== sbcC, Nuclease SbcCD subunit C in Clostridioides difficile ==

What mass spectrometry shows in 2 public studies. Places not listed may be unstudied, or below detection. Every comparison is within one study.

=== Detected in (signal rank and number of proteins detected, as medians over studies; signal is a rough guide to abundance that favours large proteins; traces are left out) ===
spores  no. 34 of 1100 (1 study)
cultured cells  no. 830 of 1900 (1 study)
cultured cells (Clostridioides difficile with Agathobacter rectalis)  no. 980 of 1700 (1 study)